Blood neutrophil proteome in human sickle cell disease compared with healthy donors

Neutrophils were purified from the blood of untreated children with sickle cell anemia (homozygous HbS) at steady state, meaning no recent infection, acute crisis or transfusion. They were compared with neutrophils from healthy blood donors. Neutrophils are thought to drive much of the chronic inflammation and vessel occlusion in this disease.

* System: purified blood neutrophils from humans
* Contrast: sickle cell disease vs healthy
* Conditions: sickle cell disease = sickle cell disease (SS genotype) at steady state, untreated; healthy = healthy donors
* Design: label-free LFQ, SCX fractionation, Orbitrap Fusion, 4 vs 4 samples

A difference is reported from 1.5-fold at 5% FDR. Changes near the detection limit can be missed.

Of 3073 proteins compared, 7 were higher and none lower in “sickle cell disease” than in “healthy”.

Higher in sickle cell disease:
symbol,protein name,fold change,replicates agreeing
IFIT1,Antiviral innate immune response effector IFIT1,85x,4/4
OAS3,2'-5'-oligoadenylate synthase 3,15x,4/4
PARP14,Protein mono-ADP-ribosyltransferase PARP14,14x,4/4
MX1,Interferon-induced GTP-binding protein Mx1,11x,4/4
SERPINB9,Serpin B9,8.2x,3/3
GBP2,Guanylate-binding protein 2,4.1x,4/4
STAT1,Signal transducer and activator of transcription 1-alpha/beta,2.3x,4/4

Most proteins higher in patient neutrophils belong to the type I interferon response, including the antiviral effectors IFIT1, MX1 and OAS3, and the signalling factor STAT1. Patients were children, while the age of the healthy donors is not stated, so age may differ between the groups.